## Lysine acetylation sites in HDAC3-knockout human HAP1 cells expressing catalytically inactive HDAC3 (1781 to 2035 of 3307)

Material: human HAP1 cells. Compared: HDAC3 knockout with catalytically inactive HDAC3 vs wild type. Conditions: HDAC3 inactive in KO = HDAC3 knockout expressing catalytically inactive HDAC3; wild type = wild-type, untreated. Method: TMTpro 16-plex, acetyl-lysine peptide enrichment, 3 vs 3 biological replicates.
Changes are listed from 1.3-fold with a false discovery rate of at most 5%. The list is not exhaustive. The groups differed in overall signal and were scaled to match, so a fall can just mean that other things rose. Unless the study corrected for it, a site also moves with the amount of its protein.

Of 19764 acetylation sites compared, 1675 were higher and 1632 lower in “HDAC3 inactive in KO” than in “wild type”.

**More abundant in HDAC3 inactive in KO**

| gene name | site | accession | description | fold | consistent replicates | q |
| --- | --- | --- | --- | --- | --- | --- |
| P4HB | K409 | P07237 | Protein disulfide-isomerase | 1.5× | 2/2 | 0.05 |
| RSL1D1 | K136 | O76021 | Ribosomal L1 domain-containing protein 1 | 1.5× | 3/3 | 0.01 |
| NUP54 | K378 | Q7Z3B4 | Nucleoporin p54 | 1.5× | 2/2 | 0.04 |
| MYH10 | K1253 | P35580 | Myosin-10 | 1.5× | 2/2 | 0.05 |
| WDR75 | K622 | Q8IWA0 | WD repeat-containing protein 75 | 1.5× | 2/2 | 0.03 |
| H2AX | K134 | P16104 | Histone H2AX | 1.5× | 3/3 | 0.03 |
| MAGED1 | K113 | Q9Y5V3 | Melanoma-associated antigen D1 | 1.5× | 3/3 | 0.03 |
| RECQL | K206 | P46063 | ATP-dependent DNA helicase Q1 | 1.5× | 2/2 | 0.04 |
| FHL3 | K145 | Q13643 | Four and a half LIM domains protein 3 | 1.5× | 3/3 | 0.03 |
| SEPHS2 | K391 | Q99611 | Selenide, water dikinase 2 | 1.5× | 3/3 | 0.05 |
| LSM12 | K86 | Q3MHD2 | Protein LSM12 | 1.5× | 3/3 | 0.03 |
| HSPA4 | K832 | P34932 | Heat shock 70 kDa protein 4 | 1.5× | 3/3 | 0.01 |
| KLF16 | K185 | Q9BXK1 | Krueppel-like factor 16 | 1.5× | 3/3 | 0.03 |
| RBM28 | K39 | Q9NW13 | RNA-binding protein 28 | 1.5× | 2/2 | 0.05 |
| RSL1D1 | K395 | O76021 | Ribosomal L1 domain-containing protein 1 | 1.5× | 3/3 | 0.02 |
| NOLC1 | K342 | Q14978 | Nucleolar and coiled-body phosphoprotein 1 | 1.5× | 3/3 | 0.02 |
| CDK13 | K485 | Q14004 | Cyclin-dependent kinase 13 | 1.5× | 3/3 | 0.03 |
| PTPN1 | K247 | P18031 | Tyrosine-protein phosphatase non-receptor type 1 | 1.5× | 3/3 | 0.02 |
| RRAS2 | K177 | P62070 | Ras-related protein R-Ras2 | 1.5× | 3/3 | 0.01 |
| PRKDC | K4050 | P78527 | DNA-dependent protein kinase catalytic subunit | 1.5× | 3/3 | 0.03 |
| MATR3 | K608 | P43243 | Matrin-3 | 1.5× | 3/3 | 0.02 |
| RRP15 | K17 | Q9Y3B9 | RRP15-like protein | 1.5× | 2/2 | 0.03 |
| NUMB | K63 | P49757 | Protein numb homolog | 1.5× | 3/3 | 0.02 |
| AURKB | K110 | Q96GD4 | Aurora kinase B | 1.5× | 3/3 | 0.02 |
| KRBA1 | K160 | A5PL33 | Protein KRBA1 | 1.5× | 2/2 | 0.04 |
| ZMYND8 | K356 | Q9ULU4 | MYND-type zinc finger-containing chromatin reader ZMYND8 | 1.5× | 2/2 | 0.04 |
| TOP3A | K924 | Q13472 | DNA topoisomerase 3-alpha | 1.5× | 2/2 | 0.04 |
| CAMK2D | K43 | Q13557 | Calcium/calmodulin-dependent protein kinase type II subunit delta | 1.5× | 2/2 | 0.03 |
| UTP20 | K695 | O75691 | Small subunit processome component 20 homolog | 1.5× | 3/3 | 0.01 |
| CANX | K193 | P27824 | Calnexin | 1.5× | 3/3 | 0.02 |
| HNRNPR | K126 | O43390 | Heterogeneous nuclear ribonucleoprotein R | 1.5× | 3/3 | 0.03 |
| SINHCAF | K199 | Q9NP50 | SIN3-HDAC complex-associated factor | 1.5× | 3/3 | 0.02 |
| PDCD11 | K1706 | Q14690 | Protein RRP5 homolog | 1.5× | 3/3 | 0.02 |
| ANLN | K706 | Q9NQW6 | Anillin | 1.5× | 3/3 | 0.03 |
| PRKDC | K4043 | P78527 | DNA-dependent protein kinase catalytic subunit | 1.5× | 3/3 | 0.02 |
| UBAP2L | K864 | Q14157 | Ubiquitin-associated protein 2-like | 1.5× | 3/3 | 0.04 |
| PJA1 | K150 | Q8NG27 | E3 ubiquitin-protein ligase Praja-1 | 1.5× | 3/3 | 0.01 |
| PHF20 | K843 | Q9BVI0 | PHD finger protein 20 | 1.5× | 3/3 | 0.02 |
| ZYX | K528 | Q15942 | Zyxin | 1.5× | 2/2 | 0.04 |
| NUP210 | K79 | Q8TEM1 | Nuclear pore membrane glycoprotein 210 | 1.5× | 2/2 | 0.03 |
| MDC1 | K936 | Q14676 | Mediator of DNA damage checkpoint protein 1 | 1.5× | 2/2 | 0.04 |
| IGF2BP1 | K280 | Q9NZI8 | Insulin-like growth factor 2 mRNA-binding protein 1 | 1.5× | 3/3 | 0.02 |
| ZNF384 | K404 | Q8TF68 | Zinc finger protein 384 | 1.5× | 2/2 | 0.04 |
| TCOF1 | K296 | Q13428 | Treacle protein | 1.5× | 3/3 | 0.05 |
| MDC1 | K1936 | Q14676 | Mediator of DNA damage checkpoint protein 1 | 1.5× | 3/3 | 0.02 |
| EEFSEC | K418 | P57772 | Selenocysteine-specific elongation factor | 1.5× | 3/3 | 0.02 |
| NOP56 | K396 | O00567 | Nucleolar protein 56 | 1.5× | 3/3 | 0.01 |
| CHAF1A | K674 | Q13111 | Chromatin assembly factor 1 subunit A | 1.5× | 3/3 | 0.03 |
| NOLC1 | K110 | Q14978 | Nucleolar and coiled-body phosphoprotein 1 | 1.5× | 2/2 | 0.04 |
| ROCK1 | K1307 | Q13464 | Rho-associated protein kinase 1 | 1.5× | 2/2 | 0.03 |
| CIC | K2238 | Q96RK0 | Protein capicua homolog | 1.5× | 3/3 | 0.02 |
| CAVIN1 | K326 | Q6NZI2 | Caveolae-associated protein 1 | 1.5× | 2/2 | 0.03 |
| NCL | K132 | P19338 | Nucleolin | 1.5× | 3/3 | 0.02 |
| ZC3H7A | K456 | Q8IWR0 | Zinc finger CCCH domain-containing protein 7A | 1.5× | 2/2 | 0.04 |
| LDB1 | K13 | Q86U70 | LIM domain-binding protein 1 | 1.5× | 3/3 | 0.02 |
| PRPF38B | K101 | Q5VTL8 | Pre-mRNA-splicing factor 38B | 1.5× | 3/3 | 0.02 |
| DCAF5 | K920 | Q96JK2 | DDB1- and CUL4-associated factor 5 | 1.5× | 3/3 | 0.02 |
| NAT10 | K262 | Q9H0A0 | RNA cytidine acetyltransferase | 1.5× | 3/3 | 0.01 |
| KMT2C | K2769 | Q8NEZ4 | Histone-lysine N-methyltransferase 2C | 1.5× | 3/3 | 0.03 |
| ZMYM2 | K709 | Q9UBW7 | Zinc finger MYM-type protein 2 | 1.5× | 2/2 | 0.04 |
| CDCA2 | K85 | Q69YH5 | Cell division cycle-associated protein 2 | 1.5× | 3/3 | 0.02 |
| UTP20 | K1855 | O75691 | Small subunit processome component 20 homolog | 1.5× | 3/3 | 0.02 |
| ARID1A | K1804 | O14497 | AT-rich interactive domain-containing protein 1A | 1.5× | 3/3 | 0.01 |
| ZNF638 | K751 | Q14966 | Zinc finger protein 638 | 1.5× | 3/3 | 0.01 |
| ZMYM3 | K561 | Q14202 | Zinc finger MYM-type protein 3 | 1.5× | 3/3 | 0.02 |
| PJA1 | K212 | Q8NG27 | E3 ubiquitin-protein ligase Praja-1 | 1.5× | 3/3 | 0.03 |
| MYBBP1A | K988 | Q9BQG0 | Myb-binding protein 1A | 1.5× | 3/3 | 0.02 |
| DOCK6 | K1871 | Q96HP0 | Dedicator of cytokinesis protein 6 | 1.5× | 3/3 | 0.02 |
| NIPBL | K1082 | Q6KC79 | Nipped-B-like protein | 1.5× | 3/3 | 0.03 |
| RARA | K128 | P10276 | Retinoic acid receptor alpha | 1.5× | 3/3 | 0.02 |
| CBX1 | K79 | P83916 | Chromobox protein homolog 1 | 1.5× | 3/3 | 0.03 |
| PPIL4 | K296 | Q8WUA2 | Peptidyl-prolyl cis-trans isomerase-like 4 | 1.5× | 2/2 | 0.05 |
| UBAP2L | K612 | Q14157 | Ubiquitin-associated protein 2-like | 1.5× | 3/3 | 0.04 |
| YTHDC1 | K132 | Q96MU7 | YTH domain-containing protein 1 | 1.5× | 3/3 | 0.02 |
| BCAR2 | K509 | Q05GC8 | Transcriptional-regulating factor 1 | 1.5× | 2/2 | 0.04 |
| HNRNPAB | K86 | Q99729 | Heterogeneous nuclear ribonucleoprotein A/B | 1.5× | 3/3 | 0.02 |
| AATF | K380 | Q9NY61 | Protein AATF | 1.5× | 3/3 | 0.03 |
| URB1 | K23 | O60287 | Nucleolar pre-ribosomal-associated protein 1 | 1.5× | 3/3 | 0.02 |
| MYBBP1A | K1317 | Q9BQG0 | Myb-binding protein 1A | 1.5× | 3/3 | 0.03 |
| MYH9 | K74 | P35579 | Myosin-9 | 1.5× | 3/3 | 0.02 |
| SRFBP1 | K423 | Q8NEF9 | Serum response factor-binding protein 1 | 1.5× | 3/3 | 0.04 |
| ARID1A | K1795 | O14497 | AT-rich interactive domain-containing protein 1A | 1.5× | 3/3 | 0.01 |
| RANBP2 | K1306 | P49792 | E3 SUMO-protein ligase RanBP2 | 1.5× | 3/3 | 0.03 |
| NOP58 | K441 | Q9Y2X3 | Nucleolar protein 58 | 1.5× | 3/3 | 0.02 |
| MYBBP1A | K259 | Q9BQG0 | Myb-binding protein 1A | 1.5× | 3/3 | 0.02 |
| CANX | K380 | P27824 | Calnexin | 1.5× | 3/3 | 0.01 |
| MDC1 | K1648 | Q14676 | Mediator of DNA damage checkpoint protein 1 | 1.5× | 3/3 | 0.03 |
| DAXX | K60 | Q9UER7 | Death domain-associated protein 6 | 1.5× | 2/2 | 0.04 |
| DHCR24 | K509 | Q15392 | Delta(24)-sterol reductase | 1.5× | 3/3 | 0.02 |
| NOP58 | K450 | Q9Y2X3 | Nucleolar protein 58 | 1.5× | 2/2 | 0.04 |
| CENPF | K2030 | P49454 | Centromere protein F | 1.5× | 2/2 | 0.03 |
| TCOF1 | K918 | Q13428 | Treacle protein | 1.5× | 3/3 | 0.02 |
| ACOT9 | K103 | Q9Y305 | Acyl-coenzyme A thioesterase 9, mitochondrial | 1.5× | 3/3 | 0.01 |
| MCM3AP | K644 | O60318 | Germinal-center associated nuclear protein | 1.5× | 2/2 | 0.04 |
| MYH10 | K552 | P35580 | Myosin-10 | 1.5× | 3/3 | 0.03 |
| PPIG | K4 | Q13427 | Peptidyl-prolyl cis-trans isomerase G | 1.5× | 3/3 | 0.03 |
| SF3B2 | K320 | Q13435 | Splicing factor 3B subunit 2 | 1.5× | 3/3 | 0.02 |
| NHERF1 | K19 | O14745 | Na(+)/H(+) exchange regulatory cofactor NHE-RF1 | 1.5× | 3/3 | 0.02 |
| RANBP2 | K1848 | P49792 | E3 SUMO-protein ligase RanBP2 | 1.5× | 2/2 | 0.04 |
| SCAF4 | K425 | O95104 | SR-related and CTD-associated factor 4 | 1.5× | 3/3 | 0.03 |
| BMS1 | K333 | Q14692 | Ribosome biogenesis protein BMS1 homolog | 1.5× | 3/3 | 0.04 |
| DAXX | K243 | Q9UER7 | Death domain-associated protein 6 | 1.5× | 2/2 | 0.03 |
| U2AF1 | K15 | Q01081 | Splicing factor U2AF 35 kDa subunit | 1.5× | 3/3 | 0.04 |
| PSMD1 | K310 | Q99460 | 26S proteasome non-ATPase regulatory subunit 1 | 1.5× | 3/3 | 0.02 |
| PLRG1 | K268 | O43660 | Pleiotropic regulator 1 | 1.5× | 3/3 | 0.03 |
| DHCR24 | K313 | Q15392 | Delta(24)-sterol reductase | 1.5× | 3/3 | 0.01 |
| SHTN1 | K599 | A0MZ66 | Shootin-1 | 1.5× | 3/3 | 0.04 |
| ZNF592 | K126 | Q92610 | Zinc finger protein 592 | 1.5× | 3/3 | 0.02 |
| ZNF106 | K437 | Q9H2Y7 | Zinc finger protein 106 | 1.5× | 3/3 | 0.04 |
| CSTF3 | K682 | Q12996 | Cleavage stimulation factor subunit 3 | 1.5× | 2/2 | 0.04 |
| TCOF1 | K1064 | Q13428 | Treacle protein | 1.5× | 3/3 | 0.02 |
| SRSF3 | K11 | P84103 | Serine/arginine-rich splicing factor 3 | 1.5× | 3/3 | 0.02 |
| SAFB | K607 | Q15424 | Scaffold attachment factor B1 | 1.5× | 3/3 | 0.02 |
| MYO10 | K189 | Q9HD67 | Unconventional myosin-X | 1.5× | 2/2 | 0.04 |
| HEATR1 | K1122 | Q9H583 | HEAT repeat-containing protein 1 | 1.5× | 2/2 | 0.05 |
| RBM6 | K600 | P78332 | RNA-binding protein 6 | 1.5× | 3/3 | 0.04 |
| RBBP6 | K1207 | Q7Z6E9 | E3 ubiquitin-protein ligase RBBP6 | 1.5× | 3/3 | 0.04 |
| PDLIM7 | K343 | Q9NR12 | PDZ and LIM domain protein 7 | 1.5× | 3/3 | 0.04 |
| RNPS1 | K38 | Q15287 | RNA-binding protein with serine-rich domain 1 | 1.5× | 3/3 | 0.02 |
| SF3B6 | K29 | Q9Y3B4 | Splicing factor 3B subunit 6 | 1.5× | 2/2 | 0.04 |
| GANAB | K39 | Q14697 | Neutral alpha-glucosidase AB | 1.5× | 3/3 | 0.03 |
| MTREX | K1022 | P42285 | Exosome RNA helicase MTR4 | 1.5× | 3/3 | 0.02 |
| FAF2 | K343 | Q96CS3 | FAS-associated factor 2 | 1.5× | 3/3 | 0.02 |
| RANBP2 | K1977 | P49792 | E3 SUMO-protein ligase RanBP2 | 1.5× | 3/3 | 0.03 |
| SETD2 | K561 | Q9BYW2 | Histone-lysine N-methyltransferase SETD2 | 1.5× | 3/3 | 0.02 |
| WTAP | K155 | Q15007 | Pre-mRNA-splicing regulator WTAP | 1.5× | 3/3 | 0.04 |
| MAZ | K370 | P56270 | Myc-associated zinc finger protein | 1.5× | 2/2 | 0.05 |
| CHD7 | K1116 | Q9P2D1 | Chromodomain-helicase-DNA-binding protein 7 | 1.5× | 2/2 | 0.04 |

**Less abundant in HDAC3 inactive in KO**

| gene | residue | protein id | description | fold | consistent replicates | q |
| --- | --- | --- | --- | --- | --- | --- |
| EPRS1 | K186 | P07814 | Bifunctional glutamate/proline--tRNA ligase | 1.5× | 3/3 | 0.02 |
| OCIAD1 | K96 | Q9NX40 | OCIA domain-containing protein 1 | 1.5× | 3/3 | 0.02 |
| MYH9 | K1274 | P35579 | Myosin-9 | 1.5× | 3/3 | 0.03 |
| GSTO1 | K188 | P78417 | Glutathione S-transferase omega-1 | 1.5× | 3/3 | 0.03 |
| TBCA | K51 | O75347 | Tubulin-specific chaperone A | 1.5× | 3/3 | 0.02 |
| LTA4H | K580 | P09960 | Leukotriene A-4 hydrolase | 1.5× | 3/3 | 0.02 |
| PLCB3 | K424 | Q01970 | 1-phosphatidylinositol 4,5-bisphosphate phosphodiesterase beta-3 | 1.5× | 3/3 | 0.04 |
| TPM3 | K71 | P06753 | Tropomyosin 3 | 1.5× | 3/3 | 0.02 |
| RPA2 | K265 | P15927 | Replication protein A 32 kDa subunit | 1.5× | 3/3 | 0.05 |
| RPA2 | K231 | P15927 | Replication protein A 32 kDa subunit | 1.5× | 3/3 | 0.02 |
| MAP3K20 | K34 | Q9NYL2 | Mitogen-activated protein kinase kinase kinase 20 | 1.5× | 2/2 | 0.03 |
| UBTF | K266 | P17480 | Nucleolar transcription factor 1 | 1.5× | 3/3 | 0.02 |
| NAP1L4 | K94 | Q99733 | Nucleosome assembly protein 1-like 4 | 1.5× | 3/3 | 0.02 |
| PFDN1 | K83 | O60925 | Prefoldin subunit 1 | 1.5× | 3/3 | 0.03 |
| GOT2 | K302 | P00505 | Aspartate aminotransferase, mitochondrial | 1.5× | 3/3 | 0.01 |
| PPA1 | K211 | Q15181 | Inorganic pyrophosphatase | 1.5× | 3/3 | 0.01 |
| HSP90AA1 | K446 | P07900 | Heat shock protein HSP 90-alpha | 1.5× | 3/3 | 0.03 |
| VPS35 | K38 | Q96QK1 | Vacuolar protein sorting-associated protein 35 | 1.5× | 3/3 | 0.02 |
| BLVRA | K8 | P53004 | Biliverdin reductase A | 1.5× | 3/3 | 0.03 |
| UGP2 | K177 | Q16851 | UTP--glucose-1-phosphate uridylyltransferase | 1.5× | 3/3 | 0.02 |
| PPP1R14B | K146 | Q96C90 | Protein phosphatase 1 regulatory subunit 14B | 1.5× | 3/3 | 0.02 |
| GNPNAT1 | K115 | Q96EK6 | Glucosamine 6-phosphate N-acetyltransferase | 1.5× | 3/3 | 0.02 |
| MAP1B | K1810 | P46821 | Microtubule-associated protein 1B | 1.5× | 3/3 | 0.03 |
| PFKP | K156 | Q01813 | ATP-dependent 6-phosphofructokinase, platelet type | 1.5× | 3/3 | 0.01 |
| CAT | K23 | P04040 | Catalase | 1.5× | 2/2 | 0.05 |
| HMGB2 | K182 | P26583 | High mobility group protein B2 | 1.5× | 3/3 | 0.02 |
| ADI1 | K140 | Q9BV57 | Acireductone dioxygenase | 1.5× | 3/3 | 0.02 |
| ACO2 | K573 | Q99798 | Aconitate hydratase, mitochondrial | 1.5× | 2/2 | 0.05 |
| MYCBP | K75 | Q99417 | c-Myc-binding protein | 1.5× | 3/3 | 0.02 |
| GNPNAT1 | K166 | Q96EK6 | Glucosamine 6-phosphate N-acetyltransferase | 1.5× | 3/3 | 0.03 |
| IDH1 | K408 | O75874 | Isocitrate dehydrogenase [NADP] cytoplasmic | 1.5× | 3/3 | 0.04 |
| H1-10 | K90 | Q92522 | Histone H1.10 | 1.5× | 3/3 | 0.03 |
| FKBP4 | K424 | Q02790 | Peptidyl-prolyl cis-trans isomerase FKBP4 | 1.5× | 3/3 | 0.02 |
| PYGL | K316 | P06737 | Glycogen phosphorylase, liver form | 1.5× | 3/3 | 0.02 |
| STAT3 | K370 | P40763 | Signal transducer and activator of transcription 3 | 1.5× | 3/3 | 0.03 |
| EIF3H | K274 | O15372 | Eukaryotic translation initiation factor 3 subunit H | 1.5× | 3/3 | 0.02 |
| CAPZA1 | K97 | P52907 | F-actin-capping protein subunit alpha-1 | 1.5× | 3/3 | 0.02 |
| LMNA | K311 | P02545 | Prelamin-A/C | 1.5× | 3/3 | 0.03 |
| H2AC25 | K126 | Q7L7L0 | Histone H2A type 3 | 1.5× | 3/3 | 0.04 |
| GAPDH | K117 | P04406 | Glyceraldehyde-3-phosphate dehydrogenase | 1.5× | 3/3 | 0.02 |
| BLMH | K310 | Q13867 | Bleomycin hydrolase | 1.5× | 3/3 | 0.02 |
| PSMA7 | K236 | O14818 | Proteasome subunit alpha type-7 | 1.5× | 3/3 | 0.03 |
| PA2G4 | K210 | Q9UQ80 | Proliferation-associated protein 2G4 | 1.5× | 3/3 | 0.02 |
| PSMB1 | K77 | P20618 | Proteasome subunit beta type-1 | 1.5× | 3/3 | 0.02 |
| BPHL | K257 | Q86WA6 | Serine hydrolase BPHL | 1.5× | 3/3 | 0.04 |
| SPR | K235 | P35270 | Sepiapterin reductase | 1.5× | 2/2 | 0.04 |
| SSB | K174 | P05455 | Lupus La protein | 1.5× | 3/3 | 0.03 |
| ENO1 | K71 | P06733 | Alpha-enolase | 1.5× | 3/3 | 0.03 |
| UCHL1 | K83 | P09936 | Ubiquitin carboxyl-terminal hydrolase isozyme L1 | 1.5× | 3/3 | 0.03 |
| IDE | K206 | P14735 | Insulin-degrading enzyme | 1.5× | 2/2 | 0.04 |
| NCOA5 | K304 | Q9HCD5 | Nuclear receptor coactivator 5 | 1.5× | 3/3 | 0.02 |
| LARP1 | K930 | Q6PKG0 | La-related protein 1 | 1.5× | 3/3 | 0.03 |
| RPS19 | K115 | P39019 | Small ribosomal subunit protein eS19 | 1.5× | 3/3 | 0.02 |
| HDLBP | K207 | Q00341 | Vigilin | 1.5× | 3/3 | 0.02 |
| SDHA | K541 | P31040 | Succinate dehydrogenase [ubiquinone] flavoprotein subunit, mitochondrial | 1.5× | 3/3 | 0.04 |
| MSN | K568 | P26038 | Moesin | 1.5× | 3/3 | 0.03 |
| RRM1 | K496 | P23921 | Ribonucleoside-diphosphate reductase large subunit | 1.5× | 3/3 | 0.02 |
| PSMB1 | K104 | P20618 | Proteasome subunit beta type-1 | 1.5× | 3/3 | 0.02 |
| ALDOA | K243 | P04075 | Fructose-bisphosphate aldolase A | 1.5× | 3/3 | 0.03 |
| GTF2I | K477 | P78347 | General transcription factor II-I | 1.5× | 3/3 | 0.03 |
| SMC4 | K295 | Q9NTJ3 | Structural maintenance of chromosomes protein 4 | 1.5× | 3/3 | 0.01 |
| RPS24 | K99 | P62847 | Small ribosomal subunit protein eS24 | 1.5× | 3/3 | 0.05 |
| UBL5 | K46 | Q9BZL1 | Ubiquitin-like protein 5 | 1.5× | 3/3 | 0.03 |
| VPS29 | K73 | Q9UBQ0 | Vacuolar protein sorting-associated protein 29 | 1.5× | 2/2 | 0.05 |
| SORT1 | K254 | Q99523 | Sortilin | 1.5× | 2/2 | 0.04 |
| TWF2 | K194 | Q6IBS0 | Twinfilin-2 | 1.5× | 3/3 | 0.02 |
| GTSF1 | K13 | Q8WW33 | Gametocyte-specific factor 1 | 1.5× | 3/3 | 0.02 |
| GSTO1 | K198 | P78417 | Glutathione S-transferase omega-1 | 1.5× | 3/3 | 0.02 |
| DARS1 | K40 | P14868 | Aspartate--tRNA ligase, cytoplasmic | 1.5× | 3/3 | 0.04 |
| UBA1 | K884 | P22314 | Ubiquitin-like modifier-activating enzyme 1 | 1.5× | 3/3 | 0.02 |
| ZZEF1 | K2087 | O43149 | Zinc finger ZZ-type and EF-hand domain-containing protein 1 | 1.5× | 2/2 | 0.05 |
| CAND1 | K20 | Q86VP6 | Cullin-associated NEDD8-dissociated protein 1 | 1.5× | 3/3 | 0.02 |
| AKR1B1 | K95 | P15121 | Aldo-keto reductase family 1 member B1 | 1.5× | 3/3 | 0.02 |
| ARHGDIA | K141 | P52565 | Rho GDP-dissociation inhibitor 1 | 1.5× | 3/3 | 0.02 |
| SPTAN1 | K1546 | Q13813 | Spectrin alpha chain, non-erythrocytic 1 | 1.5× | 3/3 | 0.03 |
| HK2 | K418 | P52789 | Hexokinase-2 | 1.5× | 3/3 | 0.02 |
| IFIT5 | K126 | Q13325 | Interferon-induced protein with tetratricopeptide repeats 5 | 1.5× | 3/3 | 0.02 |
| DCTN1 | K385 | Q14203 | Dynactin subunit 1 | 1.5× | 2/2 | 0.04 |
| AHCY | K405 | P23526 | Adenosylhomocysteinase | 1.5× | 3/3 | 0.02 |
| IDH1 | K345 | O75874 | Isocitrate dehydrogenase [NADP] cytoplasmic | 1.5× | 3/3 | 0.02 |
| LDHB | K329 | P07195 | L-lactate dehydrogenase B chain | 1.5× | 3/3 | 0.03 |
| NAA10 | K165 | P41227 | N-alpha-acetyltransferase 10 | 1.5× | 3/3 | 0.02 |
| FAIM | K60 | Q9NVQ4 | Fas apoptotic inhibitory molecule 1 | 1.5× | 3/3 | 0.02 |
| UBA1 | K838 | P22314 | Ubiquitin-like modifier-activating enzyme 1 | 1.5× | 3/3 | 0.04 |
| ASMTL | K537 | O95671 | Probable bifunctional dTTP/UTP pyrophosphatase/methyltransferase protein | 1.5× | 3/3 | 0.03 |
| SYNRG | K1197 | Q9UMZ2 | Synergin gamma | 1.5× | 3/3 | 0.02 |
| HMGN5 | K158 | P82970 | High mobility group nucleosome-binding domain-containing protein 5 | 1.5× | 3/3 | 0.02 |
| PRKAR2A | K280 | P13861 | cAMP-dependent protein kinase type II-alpha regulatory subunit | 1.5× | 2/2 | 0.05 |
| EYA4 | K13 | O95677 | Protein phosphatase EYA4 | 1.5× | 3/3 | 0.04 |
| RRM1 | K754 | P23921 | Ribonucleoside-diphosphate reductase large subunit | 1.5× | 3/3 | 0.02 |
| OGFOD1 | K346 | Q8N543 | Prolyl 3-hydroxylase OGFOD1 | 1.5× | 3/3 | 0.02 |
| USP5 | K468 | P45974 | Ubiquitin carboxyl-terminal hydrolase 5 | 1.5× | 3/3 | 0.02 |
| CSE1L | K839 | P55060 | Exportin-2 | 1.5× | 3/3 | 0.03 |
| EIF5B | K921 | O60841 | Eukaryotic translation initiation factor 5B | 1.5× | 3/3 | 0.02 |
| TCP1 | K365 | P17987 | T-complex protein 1 subunit alpha | 1.5× | 3/3 | 0.04 |
| DPYSL5 | K460 | Q9BPU6 | Dihydropyrimidinase-related protein 5 | 1.5× | 2/2 | 0.04 |
| SPTBN1 | K355 | Q01082 | Spectrin beta chain, non-erythrocytic 1 | 1.5× | 3/3 | 0.03 |
| EEF1A1 | K165 | P68104 | Elongation factor 1-alpha 1 | 1.5× | 3/3 | 0.04 |
| STIP1 | K523 | P31948 | Stress-induced-phosphoprotein 1 | 1.5× | 3/3 | 0.02 |
| PRDX2 | K16 | P32119 | Peroxiredoxin-2 | 1.5× | 3/3 | 0.03 |
| THOP1 | K165 | P52888 | Thimet oligopeptidase | 1.4× | 3/3 | 0.02 |
| CCT2 | K272 | P78371 | T-complex protein 1 subunit beta | 1.4× | 3/3 | 0.03 |
| RPL26 | K63 | P61254 | Large ribosomal subunit protein uL24 | 1.4× | 3/3 | 0.02 |
| NSFL1C | K311 | Q9UNZ2 | NSFL1 cofactor p47 | 1.4× | 3/3 | 0.04 |
| CCT2 | K250 | P78371 | T-complex protein 1 subunit beta | 1.4× | 3/3 | 0.02 |
| NUDT1 | K132 | P36639 | Oxidized purine nucleoside triphosphate hydrolase | 1.4× | 3/3 | 0.02 |
| TBCA | K36 | O75347 | Tubulin-specific chaperone A | 1.4× | 3/3 | 0.03 |
| STK24 | K38 | Q9Y6E0 | Serine/threonine-protein kinase 24 | 1.4× | 2/2 | 0.04 |
| PLEKHA2 | K249 | Q9HB19 | Pleckstrin homology domain-containing family A member 2 | 1.4× | 3/3 | 0.02 |
| RELA | K195 | Q04206 | Transcription factor p65 | 1.4× | 3/3 | 0.02 |
| ACLY | K991 | P53396 | ATP-citrate synthase | 1.4× | 3/3 | 0.04 |
| TTLL12 | K346 | Q14166 | Tubulin--tyrosine ligase-like protein 12 | 1.4× | 3/3 | 0.03 |
| CERS2 | K131 | Q96G23 | Ceramide synthase 2 | 1.4× | 3/3 | 0.02 |
| ATP1A1 | K54 | P05023 | Sodium/potassium-transporting ATPase subunit alpha-1 | 1.4× | 3/3 | 0.02 |
| GOT1 | K55 | P17174 | Aspartate aminotransferase, cytoplasmic | 1.4× | 2/2 | 0.05 |
| TFRC | K231 | P02786 | Transferrin receptor protein 1 | 1.4× | 3/3 | 0.02 |
| HMGB1 | K177 | P09429 | High mobility group protein B1 | 1.4× | 3/3 | 0.02 |
| SMC4 | K424 | Q9NTJ3 | Structural maintenance of chromosomes protein 4 | 1.4× | 2/2 | 0.04 |
| NIPSNAP2 | K91 | O75323 | Protein NipSnap homolog 2 | 1.4× | 3/3 | 0.04 |
| HSPA1A | K126 | P0DMV8 | Heat shock 70 kDa protein 1A | 1.4× | 3/3 | 0.02 |
| SPTAN1 | K662 | Q13813 | Spectrin alpha chain, non-erythrocytic 1 | 1.4× | 3/3 | 0.03 |
| TBC1D15 | K399 | Q8TC07 | TBC1 domain family member 15 | 1.4× | 3/3 | 0.03 |
| ENO1 | K262 | P06733 | Alpha-enolase | 1.4× | 3/3 | 0.05 |
| HMGB1 | K128 | P09429 | High mobility group protein B1 | 1.4× | 3/3 | 0.03 |
| HSPA4L | K788 | O95757 | Heat shock 70 kDa protein 4L | 1.4× | 3/3 | 0.02 |
| MTHFD1 | K825 | P11586 | C-1-tetrahydrofolate synthase, cytoplasmic | 1.4× | 3/3 | 0.03 |
| GPD1L | K33 | Q8N335 | Glycerol-3-phosphate dehydrogenase 1-like protein | 1.4× | 3/3 | 0.02 |